## MRH10.6 (Gb|AAD20086.1), Arabidopsis thaliana [F4K7E0]

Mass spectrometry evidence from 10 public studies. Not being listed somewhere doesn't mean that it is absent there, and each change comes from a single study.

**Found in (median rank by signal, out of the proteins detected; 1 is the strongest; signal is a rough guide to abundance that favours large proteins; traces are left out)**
mature pollen; #560 of 3700 (1 study)
seed; #1300 of 4600 (2 studies, 870 to 1700)
seedling; #1700 of 3400 (4 studies, 1200 to 2100)
whole plant; #4000 of 10000 (1 study)

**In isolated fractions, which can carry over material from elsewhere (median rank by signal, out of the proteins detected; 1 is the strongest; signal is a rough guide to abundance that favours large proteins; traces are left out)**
cell suspension culture, soluble fraction; #860 of 6000 (1 study)

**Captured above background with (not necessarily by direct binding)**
streptavidin pull-downs from roots of Arabidopsis thaliana seedlings fed biotin | CASP1-TurboID vs plasma membrane TurboID (SYP122) | 10x (n=3)